## Mus musculus Tcaf2 (TRPM8 channel-associated factor 2)

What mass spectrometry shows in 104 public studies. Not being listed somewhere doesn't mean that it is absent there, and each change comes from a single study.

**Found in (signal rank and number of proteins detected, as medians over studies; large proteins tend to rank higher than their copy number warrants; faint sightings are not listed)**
• prostate  #240 of 3100 (2 studies, 200 to 280)
• cortical thymic epithelial cells  #440 of 2900 (1 study)
• paw skin  #910 of 6900 (2 studies, 830 to 980)
• saliva  #760 of 2700 (1 study)
• tear fluid  #540 of 1100 (1 study)
• muscle stem cells  #1400 of 5900 (2 studies, 720 to 2000)
• thymus  #1800 of 7900 (2 studies, 1600 to 2000)
• pericytes  #1500 of 5000 (1 study)
• liver endothelial cells  #1400 of 4100 (1 study)
• submandibular gland  #1400 of 3900 (1 study)
• lung fibroblasts  #1900 of 7100 (1 study)
• jejunum  #2000 of 7600 (2 studies, 750 to 3300)
• distal colon  #2000 of 6000 (1 study)
• calvarial osteoblasts  #1900 of 4800 (1 study)
• stomach  #2400 of 7700 (3 studies, 1900 to 2800)
• tenocytes  #2100 of 6200 (1 study)
• gonadal adipose tissue  #2200 of 6400 (1 study)
• sublingual gland  #1700 of 3900 (1 study)
• proximal colon  #2200 of 5900 (1 study)
• C2C12 cells  #2500 of 7200 (1 study)
• large intestine  #2500 of 7300 (1 study)
• primary myoblasts  #2100 of 5000 (2 studies, 2000 to 2200)
• forepaw  #1800 of 3500 (1 study)
• colon (Mus musculus with Citrobacter rodentium)  #2500 of 4700 (1 study)
• colon epithelial cells  #3200 of 7300 (2 studies, 2700 to 3700)
• liver sinusoidal endothelial cells  #3000 of 6500 (1 study)
• epididymal white adipose tissue  #2900 of 6200 (3 studies, 2400 to 3300)
• fibroblasts  #3400 of 7900 (1 study)
• ovary  #2900 of 5900 (1 study)
• colon  #2900 of 5700 (6 studies, 1900 to 4500)
• glomeruli  #3800 of 9700 (1 study)
• cecum  #2500 of 4200 (1 study)
• C2C12 myotubes  #2900 of 5400 (2 studies, 2400 to 3400)
• NIH-3T3 cells  #3000 of 5500 (2 studies, 1500 to 4500)
• intestine  #3200 of 6200 (2 studies, 2000 to 4300)
• ileum  #3100 of 6100 (1 study)
• embryonic fibroblasts  #3300 of 6600 (10 studies, middle half 2700 to 3700)
• skin  #3000 of 5100 (2 studies, 1200 to 4700)
• lung  #3600 of 7000 (9 studies, middle half 2500 to 4000)
• intestinal epithelial cells  #3700 of 7300 (1 study)
• embryo head  #3700 of 7400 (1 study)
• Paneth cells (Mus musculus with Salmonella enterica)  #3000 of 4600 (1 study)
• Paneth cells  #3000 of 4600 (1 study)
• skin fibroblasts  #3300 of 5400 (1 study)
• kidney glomerulus  #4300 of 8800 (1 study)
• spleen  #3900 of 7400 (2 studies, 3000 to 4900)
• subcutaneous white adipose tissue  #3600 of 6100 (3 studies, 2400 to 4200)
• thoracic aorta  #4100 of 7900 (1 study)
• small intestine epithelium  #3300 of 4900 (1 study)
• testis  #4500 of 8900 (2 studies, 4400 to 4500)
• B16-F10 cells  #4100 of 7400 (1 study)
• visceral adipose tissue  #4500 of 8700 (1 study)
• subcutaneous adipose tissue  #4500 of 8700 (1 study)
• gonadal white adipocytes  #4200 of 7600 (1 study)
• podocytes  #4200 of 7400 (1 study)
• small intestine  #4100 of 6900 (1 study)
• brain endothelial cells  #4000 of 6400 (2 studies, 3900 to 4200)
• cortical astrocytes  #4100 of 6500 (1 study)
• spinal cord  #4300 of 6900 (1 study)
• forebrain  #4500 of 7600 (1 study)
• posterior presomitic mesoderm  #4500 of 7400 (1 study)
• adipose tissue  #4300 of 6500 (1 study)
• anterior presomitic mesoderm  #4700 of 7500 (1 study)
• brown adipose tissue  #4500 of 7000 (2 studies, 3900 to 5200)
• Th2 cells  #4600 of 7100 (1 study)
• kidney  #5100 of 8200 (3 studies, 4100 to 7000)
• somites  #5000 of 7500 (1 study)
• hippocampal neurons  #4900 of 7300 (2 studies, 4500 to 5300)
• retina  #5000 of 7300 (1 study)

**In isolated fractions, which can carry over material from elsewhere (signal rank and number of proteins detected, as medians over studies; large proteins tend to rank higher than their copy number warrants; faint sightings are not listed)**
• mesothelial cells, membranes  #560 of 6000 (1 study)
• small intestinal epithelial cells, cytosol  #740 of 4900 (1 study)
• small intestinal epithelial cells, membranes  #980 of 6400 (1 study)
• lung, extracellular vesicles  #1000 of 3600 (1 study)
• mesothelial cells, cytosol  #1200 of 4200 (1 study)
• C2C12 cells, cytoplasm  #1700 of 6900 (1 study)

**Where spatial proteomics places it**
• plasma membrane  liver

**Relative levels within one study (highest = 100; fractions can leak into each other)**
• stomach 100, gonadal adipose tissue 80, lung 77, subcutaneous white adipose tissue 71, down to kidney 20
• paw skin 100, dorsal root ganglion 5
• fractions of neural stem cells: cytosol 100, whole 57, nucleus 23

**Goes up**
• tibial bone marrow of adult male C57BL/6JCrl mice; adenine-induced chronic kidney disease vs control diet, both vehicle-treated: 1.6x (n=5)
• C2C12 mouse myoblast cells; Zbed6 knockout vs wild type: 1.8x
• C2C12 mouse myoblast cell lysates; Igf2 GGCT motif deletion vs wild type: 4.1x
• mini-gut organoids grown from mouse Lgr5+ intestinal stem cells in Matrigel; differentiated enterocyte-like state (Wnt inhibition with IWP-2) vs crypt-like state (Wnt stimulation with CHIR99021): 1.8x (n=3)
• mini-gut organoids grown in Matrigel from mouse Lgr5+ intestinal stem cells; differentiated (Wnt inhibition, IWP-2) vs crypt-like (Wnt stimulation, CHIR99021): 1.7x (n=3)
• kidney of mice with hepatocyte-specific Uox deletion and control mice; liver-specific Uox knockout vs control: 1.6x (n=6)

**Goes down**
• decellularized extracellular matrix of colon from mice; DSS colitis day 80 vs healthy: 1.5x (n=5)
• EpCAM+ colonic epithelial cells sorted from distal colon of C57BL/6 mice; wild-type C. rodentium-attached cells (6 dpi) vs uninfected: 1.8x (n=3)
• EpCAM+ colonic epithelial cells sorted from distal colon of C57BL/6 mice; CRM12 C. rodentium-attached cells (6 dpi) vs uninfected: 1.7x (n=3)
• mouse embryonic fibroblasts and early iPSC colonies during reprogramming with Yamanaka factors; day 3 vs day 0 of reprogramming, wild-type: 2.2x (n=3)
• intestinal epithelial cells isolated from the colon of mice; wild-type Citrobacter rodentium infection vs uninfected: 1.4x (n=2)
• kidney of C57BL/6J mice; 4 weeks vs 1 week of age: 1.9x (n=10)

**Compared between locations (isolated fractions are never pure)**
• mouse neural stem cells; nucleus vs cytosol: 4.3x lower (n=4)